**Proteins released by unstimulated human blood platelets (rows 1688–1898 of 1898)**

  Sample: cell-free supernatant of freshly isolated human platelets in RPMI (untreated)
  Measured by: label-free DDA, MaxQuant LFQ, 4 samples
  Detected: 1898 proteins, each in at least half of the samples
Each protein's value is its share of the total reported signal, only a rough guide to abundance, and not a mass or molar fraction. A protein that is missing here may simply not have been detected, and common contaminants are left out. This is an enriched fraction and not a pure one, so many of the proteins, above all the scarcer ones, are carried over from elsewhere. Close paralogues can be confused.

symbol	protein_name	share (ppm)	seen_in	annotated_in
DYNC1LI1	Cytoplasmic dynein 1 light intermediate chain 1	3.6	3/4	cytoplasm and chromosome
TOMM70	Mitochondrial import receptor subunit TOM70	3.6	2/4	mitochondrion
STT3A	Dolichyl-diphosphooligosaccharide--protein glycosyltransferase subunit STT3A	3.6	2/4	endoplasmic reticulum
HNRNPH1	Heterogeneous nuclear ribonucleoprotein H	3.5	3/4	nucleus and nucleoplasm
RPS19	Small ribosomal subunit protein eS19	3.5	3/4	cytoplasm and nucleus
STK10	Serine/threonine-protein kinase 10	3.5	2/4	cell membrane
TAP2	Antigen peptide transporter 2	3.5	2/4	endoplasmic reticulum
GFPT1	Glutamine--fructose-6-phosphate aminotransferase [isomerizing] 1	3.4	4/4	
CIAO1	Probable cytosolic iron-sulfur protein assembly protein CIAO1	3.4	2/4	cytoplasm
MYH10	Myosin-10	3.4	2/4	cell projection and lamellipodium
UACA	Uveal autoantigen with coiled-coil domains and ankyrin repeats	3.4	3/4	nucleus and cytoplasm
ALDH1A1	Aldehyde dehydrogenase 1A1	3.4	4/4	cytoplasm and cytosol
RRAGC/RRAGD	Ras-related GTP-binding protein C	3.4	2/4	cytoplasm and nucleus
HMGCL	Hydroxymethylglutaryl-CoA lyase, mitochondrial	3.4	2/4	mitochondrion and peroxisome
DYNC1H1	Cytoplasmic dynein 1 heavy chain 1	3.4	4/4	cytoplasm and cytoskeleton
TGM2	Protein-glutamine gamma-glutamyltransferase 2	3.4	3/4	cytoplasm and cytosol
ATP5MK	ATP synthase F(0) complex subunit k, mitochondrial	3.4	2/4	mitochondrion
PBDC1	Protein PBDC1	3.4	4/4	
EIF3E	Eukaryotic translation initiation factor 3 subunit E	3.3	2/4	cytoplasm and nucleus
HUWE1	E3 ubiquitin-protein ligase HUWE1	3.3	4/4	cytoplasm and nucleus
CRACD	Capping protein-inhibiting regulator of actin dynamics	3.3	2/4	cytoplasm and cytosol
MATR3	Matrin-3	3.3	2/4	nucleus
MSRA	Mitochondrial peptide methionine sulfoxide reductase	3.3	2/4	mitochondrion and cytoplasm
TRIM25	E3 ubiquitin/ISG15 ligase TRIM25	3.3	3/4	cytoplasm and stress granule
LARS1	Leucine--tRNA ligase, cytoplasmic	3.3	4/4	cytoplasm
HNRNPA3	Heterogeneous nuclear ribonucleoprotein A3	3.3	2/4	nucleus
GRK2	Beta-adrenergic receptor kinase 1	3.3	3/4	cytoplasm and cell membrane
PEA15	Astrocytic phosphoprotein PEA-15	3.2	2/4	cytoplasm
KPNA4	Importin subunit alpha-3	3.2	4/4	cytoplasm and nucleus
MAP3K5	Mitogen-activated protein kinase kinase kinase 5	3.2	2/4	cytoplasm and endoplasmic reticulum
PTPRA	Receptor-type tyrosine-protein phosphatase alpha	3.2	4/4	cell membrane and cell junction
LANCL2	LanC-like protein 2	3.2	2/4	nucleus and cytoplasm
CHORDC1	Cysteine and histidine-rich domain-containing protein 1	3.2	3/4	
GUK1	Guanylate kinase	3.2	2/4	photoreceptor inner segment and cytoplasm
HBG1	Hemoglobin subunit gamma-1	3.2	4/4	
TATDN1	Deoxyribonuclease TATDN1	3.1	3/4	nucleus
SHMT1	Serine hydroxymethyltransferase, cytosolic	3.1	2/4	cytoplasm
MCM2	DNA replication licensing factor MCM2	3.1	2/4	nucleus and chromosome
RTRAF	RNA transcription, translation and transport factor protein	3.1	4/4	nucleus and cytoplasm
DNM1	Dynamin-1	3.1	2/4	cell membrane and membrane
LRRC57	Leucine-rich repeat-containing protein 57	3.1	4/4	membrane
ARHGAP17	Rho GTPase-activating protein 17	3.1	2/4	membrane and cytoplasm
TFRC	Transferrin receptor protein 1	3	3/4	cell membrane and melanosome
SET/SETSIP	Protein SET	3	3/4	cytoplasm and cytosol
RNPEP	Aminopeptidase B	3	3/4	secreted
ARPP19	cAMP-regulated phosphoprotein 19	3	2/4	cytoplasm
RASA1	Ras GTPase-activating protein 1	3	2/4	cytoplasm
RAE1	mRNA export factor RAE1	3	2/4	cytoplasm and nucleus
GBA1	Lysosomal acid glucosylceramidase	3	2/4	lysosome
P3H1	Prolyl 3-hydroxylase 1	3	2/4	endoplasmic reticulum and secreted
ARHGEF2	Rho guanine nucleotide exchange factor 2	2.9	4/4	cytoplasm and cytoskeleton
DCTN4	Dynactin subunit 4	2.9	2/4	cytoplasm and cytoskeleton
COPS3	COP9 signalosome complex subunit 3	2.9	2/4	cytoplasm and nucleus
APOBR	Apolipoprotein B receptor	2.9	2/4	cell membrane
MTURN	Maturin	2.9	2/4	cytoplasm
SERPINI1	Neuroserpin	2.9	2/4	secreted and cytoplasmic vesicle
RABL6	Rab-like protein 6	2.9	2/4	cytoplasm and nucleus
IFI35	Interferon-induced 35 kDa protein	2.9	2/4	cytoplasm and nucleus
AGPS	Alkyldihydroxyacetonephosphate synthase, peroxisomal	2.9	2/4	peroxisome
RPLP0	Large ribosomal subunit protein uL10	2.8	2/4	nucleus and cytoplasm
EIF5	Eukaryotic translation initiation factor 5	2.8	4/4	cytoplasm
PURB	Transcriptional regulator protein Pur-beta	2.8	2/4	nucleus
ANXA6	Annexin A6	2.8	4/4	cytoplasm and melanosome
FSCN1	Fascin	2.8	4/4	cytoplasm and cytosol
GSK3A	Glycogen synthase kinase-3 alpha	2.8	2/4	
AKT2	RAC-beta serine/threonine-protein kinase	2.8	2/4	cytoplasm and nucleus
CDKN2A	Cyclin-dependent kinase inhibitor 2A	2.8	2/4	cytoplasm and nucleus
KIF13B	Kinesin-like protein KIF13B	2.8	2/4	cytoplasm and cytoskeleton
PZP	Pregnancy zone protein	2.7	2/4	secreted
PFAS	Phosphoribosylformylglycinamidine synthase	2.7	4/4	cytoplasm
ATOX1	Copper transport protein ATOX1	2.6	2/4	
SPART	Spartin	2.6	2/4	cytoplasm and midbody
ADSS2	Adenylosuccinate synthetase isozyme 2	2.6	3/4	cytoplasm and mitochondrion
PEX11B	Peroxisomal membrane protein 11B	2.6	2/4	peroxisome
RACK1	Small ribosomal subunit protein RACK1	2.6	4/4	cell membrane and cytoplasm
PCYT2	Ethanolamine-phosphate cytidylyltransferase	2.6	3/4	
AKT1	RAC-alpha serine/threonine-protein kinase	2.6	2/4	cytoplasm and nucleus
ANP32A	Acidic leucine-rich nuclear phosphoprotein 32 family member A	2.6	2/4	nucleus and cytoplasm
ATXN10	Ataxin-10	2.5	2/4	cytoplasm and perinuclear region
DNAJC9	DnaJ homolog subfamily C member 9	2.5	2/4	nucleus and cytoplasm
HNRNPA1	Heterogeneous nuclear ribonucleoprotein A1	2.5	3/4	nucleus and cytoplasm
VPS16	Vacuolar protein sorting-associated protein 16 homolog	2.5	2/4	late endosome membrane and lysosome
VCAM1	Vascular cell adhesion protein 1	2.5	2/4	cell membrane and secreted
TPD52	Tumor protein D52	2.5	2/4	
ANKFY1	Rabankyrin-5	2.5	2/4	cytoplasm and endosome membrane
PSMG1	Proteasome assembly chaperone 1	2.4	2/4	cytoplasm and endoplasmic reticulum
C11orf54	Ester hydrolase C11orf54	2.4	2/4	nucleus and cytoplasm
ALYREF	THO complex subunit 4	2.4	2/4	nucleus and cytoplasm
NDUFA5	NADH dehydrogenase [ubiquinone] 1 alpha subcomplex subunit 5	2.4	2/4	mitochondrion
PRMT1	Protein arginine N-methyltransferase 1	2.4	3/4	nucleus and nucleoplasm
DDX6	Probable ATP-dependent RNA helicase DDX6	2.4	4/4	cytoplasm and p-body
UBQLN1	Ubiquilin-1	2.4	3/4	cytoplasm and nucleus
ARHGEF6	Rho guanine nucleotide exchange factor 6	2.4	2/4	cell projection and lamellipodium
MKI67	Proliferation marker protein Ki-67	2.4	3/4	chromosome and nucleus
DDT/DDTL	D-dopachrome decarboxylase	2.4	4/4	cytoplasm
ARFGAP2	ADP-ribosylation factor GTPase-activating protein 2	2.4	2/4	cytoplasm and Golgi
MYG1	MYG1 exonuclease	2.4	2/4	nucleus and nucleoplasm
DNAJB1	DnaJ homolog subfamily B member 1	2.3	4/4	cytoplasm and nucleus
COPS7A	COP9 signalosome complex subunit 7a	2.3	2/4	cytoplasm and nucleus
DYNC1I2	Cytoplasmic dynein 1 intermediate chain 2	2.3	2/4	cytoplasm and cytoskeleton
PRTFDC1	Phosphoribosyltransferase domain-containing protein 1	2.3	2/4	
DLAT	Dihydrolipoyllysine-residue acetyltransferase component of pyruvate dehydrogenase complex, mitochondrial	2.3	2/4	mitochondrion
NAA50	N-alpha-acetyltransferase 50	2.3	3/4	cytoplasm and nucleus
PFDN5	Prefoldin subunit 5	2.3	2/4	nucleus and cytoplasm
PPP2CB	Serine/threonine-protein phosphatase 2A catalytic subunit beta isoform	2.3	2/4	cytoplasm and nucleus
GPD1L	Glycerol-3-phosphate dehydrogenase 1-like protein	2.2	2/4	cytoplasm
GOLPH3	Golgi phosphoprotein 3	2.2	2/4	Golgi and mitochondrion
COPZ1	Coatomer subunit zeta-1	2.2	2/4	cytoplasm and Golgi
FCN1	Ficolin-1	2.2	2/4	secreted and cell membrane
GALNT7	N-acetylgalactosaminyltransferase 7	2.2	2/4	Golgi
ABCE1	ATP-binding cassette sub-family E member 1	2.2	2/4	cytoplasm and mitochondrion
RPSA	Small ribosomal subunit protein uS2	2.2	4/4	cell membrane and cytoplasm
UBE2I	SUMO-conjugating enzyme UBC9	2.2	3/4	nucleus and cytoplasm
EXOC8	Exocyst complex component 8	2.2	2/4	cytoplasm and perinuclear region
PPA1	Inorganic pyrophosphatase	2.2	4/4	cytoplasm
VARS1	Valine--tRNA ligase	2.2	4/4	
GMPS	GMP synthase [glutamine-hydrolyzing]	2.1	4/4	cytoplasm and cytosol
BGN	Biglycan	2.1	2/4	secreted and extracellular space
HDAC2	Histone deacetylase 2	2.1	2/4	nucleus and cytoplasm
HAL	Histidine ammonia-lyase	2.1	2/4	
IL18	Interleukin-18	2.1	2/4	cytoplasm and cytosol
ARPC5L	Actin-related protein 2/3 complex subunit 5-like protein	2.1	2/4	cytoplasm and cytoskeleton
GAPVD1	GTPase-activating protein and VPS9 domain-containing protein 1	2.1	2/4	membrane and endosome
SHPK	Sedoheptulokinase	2.1	2/4	cytoplasm
TBC1D9B	TBC1 domain family member 9B	2.1	2/4	membrane
GNL1	Guanine nucleotide-binding protein-like 1	2	2/4	
ISG15	Ubiquitin-like protein ISG15	2	2/4	cytoplasm and secreted
VAV3	Guanine nucleotide exchange factor VAV3	2	3/4	
DNAJA1	DnaJ homolog subfamily A member 1	2	2/4	membrane and cytoplasm
SKIC8	Superkiller complex protein 8	2	4/4	nucleus and cytoplasm
IGHV3-49	Immunoglobulin heavy variable 3-49	2	2/4	secreted and cell membrane
IRAG2	Inositol 1,4,5-triphosphate receptor associated 2	2	2/4	cytoplasm and endoplasmic reticulum
SURF4	Surfeit locus protein 4	2	2/4	endoplasmic reticulum and Golgi
HNRNPL	Heterogeneous nuclear ribonucleoprotein L	2	2/4	nucleus and nucleoplasm
RPS11	Small ribosomal subunit protein uS17	2	2/4	cytoplasm and nucleus
RPS7	Small ribosomal subunit protein eS7	2	2/4	cytoplasm and cytoskeleton
PGM2L1	Glucose 1,6-bisphosphate synthase	1.9	2/4	cytoplasm and cytosol
NOP58	Nucleolar protein 58	1.9	2/4	nucleus and nucleolus
LAMTOR2	Ragulator complex protein LAMTOR2	1.9	2/4	late endosome membrane and lysosome
HNRNPAB	Heterogeneous nuclear ribonucleoprotein A/B	1.9	2/4	nucleus and cytoplasm
NAMPT	Nicotinamide phosphoribosyltransferase	1.9	4/4	nucleus and cytoplasm
DNAJC7	DnaJ homolog subfamily C member 7	1.9	2/4	cytoplasm and nucleus
ITPR2	Inositol 1,4,5-trisphosphate-gated calcium channel ITPR2	1.9	2/4	endoplasmic reticulum and cytoplasmic vesicle
CUL4A	Cullin-4A	1.9	2/4	
TAF15	TATA-binding protein-associated factor 2N	1.8	2/4	nucleus and cytoplasm
DDX23	Probable ATP-dependent RNA helicase DDX23	1.8	2/4	nucleus and chromosome
FLNB	Filamin-B	1.8	3/4	cytoplasm and cell cortex
PIP5K1C	Phosphatidylinositol 4-phosphate 5-kinase type-1 gamma	1.7	3/4	cell membrane and endomembrane system
LACTB2	Endoribonuclease LACTB2	1.7	2/4	mitochondrion
NAA15	N-alpha-acetyltransferase 15, NatA auxiliary subunit	1.7	2/4	
EIF2B3	Translation initiation factor eIF2B subunit gamma	1.7	3/4	cytoplasm and cytosol
ATP6V1F	V-type proton ATPase subunit F	1.7	2/4	cytoplasmic vesicle and secretory vesicle
PPIH	Peptidyl-prolyl cis-trans isomerase H	1.7	3/4	nucleus and cytoplasm
RPLP2	Large ribosomal subunit protein P2	1.6	3/4	
VPS37B	Vacuolar protein sorting-associated protein 37B	1.6	2/4	late endosome membrane
KCNK6	Potassium channel subfamily K member 6	1.6	2/4	late endosome membrane and lysosome
EIF3C/EIF3CL	Eukaryotic translation initiation factor 3 subunit C	1.6	4/4	cytoplasm
NPM1	Nucleophosmin	1.6	2/4	nucleus and nucleolus
STAM2	Signal transducing adapter molecule 2	1.6	2/4	cytoplasm and early endosome membrane
ECPAS	Proteasome adapter and scaffold protein ECM29	1.6	2/4	endoplasmic reticulum and endosome
LAMB2	Laminin subunit beta-2	1.5	2/4	secreted and extracellular space
CNDP1	Beta-Ala-His dipeptidase	1.5	2/4	secreted
COMT	Catechol O-methyltransferase	1.5	2/4	cytoplasm and cell membrane
MRPL12	Large ribosomal subunit protein bL12m	1.5	2/4	mitochondrion
NARS1	Asparagine--tRNA ligase, cytoplasmic	1.5	3/4	cytoplasm
MPRIP	Myosin phosphatase Rho-interacting protein	1.5	2/4	cytoplasm and cytoskeleton
H1-2	Histone H1.2	1.5	2/4	nucleus and chromosome
HDLBP	Vigilin	1.5	2/4	cytoplasm and nucleus
AASDHPPT	L-aminoadipate-semialdehyde dehydrogenase-phosphopantetheinyl transferase	1.4	2/4	cytoplasm and cytosol
RWDD1	RWD domain-containing protein 1	1.4	2/4	
PLCB2	1-phosphatidylinositol 4,5-bisphosphate phosphodiesterase beta-2	1.4	2/4	
PARP1	Poly [ADP-ribose] polymerase 1	1.4	4/4	chromosome and nucleus
PDXDC1	Pyridoxal-dependent decarboxylase domain-containing protein 1	1.4	2/4	
CSTB	Cystatin-B	1.4	2/4	cytoplasm and nucleus
MYO1C	Unconventional myosin-Ic	1.3	2/4	cytoplasm and nucleus
TNXB	Tenascin-X	1.3	2/4	secreted and extracellular space
SAE1	SUMO-activating enzyme subunit 1	1.3	2/4	nucleus
LNPK	Endoplasmic reticulum junction formation protein lunapark	1.3	2/4	endoplasmic reticulum
SMARCA4	SWI/SNF-related matrix-associated actin-dependent regulator of chromatin subfamily A member 4	1.3	2/4	nucleus
MPI	Mannose-6-phosphate isomerase	1.3	2/4	cytoplasm
MTMR12	Myotubularin-related protein 12	1.3	2/4	cytoplasm and sarcoplasmic reticulum
CLUH	Clustered mitochondria homolog	1.2	2/4	
NAGLU	Alpha-N-acetylglucosaminidase	1.2	2/4	lysosome
NAXE	NAD(P)H-hydrate epimerase	1.2	2/4	mitochondrion and secreted
ARHGAP4	Rho GTPase-activating protein 4	1.2	2/4	cytoplasm
ATP6V1D	V-type proton ATPase subunit D	1.2	2/4	membrane and cytoplasmic vesicle
SCGB1D2	Secretoglobin family 1D member 2	1.2	2/4	secreted
EFHD2	EF-hand domain-containing protein D2	1.2	2/4	membrane raft
RBM22	Pre-mRNA-splicing factor RBM22	1.2	2/4	nucleus and cytoplasm
TRAP1	Heat shock protein 75 kDa, mitochondrial	1.2	2/4	mitochondrion
TBC1D15	TBC1 domain family member 15	1.2	2/4	cytoplasm
PLXNB3	Plexin-B3	1.1	2/4	cell membrane
EPHX2	Bifunctional epoxide hydrolase 2	1.1	2/4	cytoplasm and peroxisome
GRK6	G protein-coupled receptor kinase 6	1.1	2/4	membrane
IMPDH2	Inosine-5'-monophosphate dehydrogenase 2	1.1	4/4	cytoplasm and nucleus
PPME1	Protein phosphatase methylesterase 1	1.1	2/4	
ACAT1	Acetyl-CoA acetyltransferase, mitochondrial	1	2/4	mitochondrion
XRCC5	X-ray repair cross-complementing protein 5	1	2/4	nucleus and nucleolus
SSRP1	FACT complex subunit SSRP1	1	3/4	nucleus and nucleolus
UCHL5	Ubiquitin carboxyl-terminal hydrolase isozyme L5	1	2/4	cytoplasm and nucleus
B3GNT2	N-acetyllactosaminide beta-1,3-N-acetylglucosaminyltransferase 2	0.97	2/4	Golgi
SERBP1	SERPINE1 mRNA-binding protein 1	0.95	3/4	cytoplasm and nucleus
NLRX1	NLR family member X1	0.92	2/4	mitochondrion
DCTN5	Dynactin subunit 5	0.82	3/4	cytoplasm and cytoskeleton
HNRNPD	Heterogeneous nuclear ribonucleoprotein D0	0.75	2/4	nucleus and cytoplasm
RPL12	Large ribosomal subunit protein uL11	0.71	2/4	cytoplasm
ALDH18A1	Delta-1-pyrroline-5-carboxylate synthase	0.71	2/4	mitochondrion
RPS4X	Small ribosomal subunit protein eS4, X isoform	0.49	2/4	cytoplasm and nucleus
RPS3	Small ribosomal subunit protein uS3	0.42	2/4	cytoplasm and nucleus
RPS18	Small ribosomal subunit protein uS13	0.35	3/4	cytoplasm
ZC3H15	Zinc finger CCCH domain-containing protein 15	0.25	2/4	cytoplasm and nucleus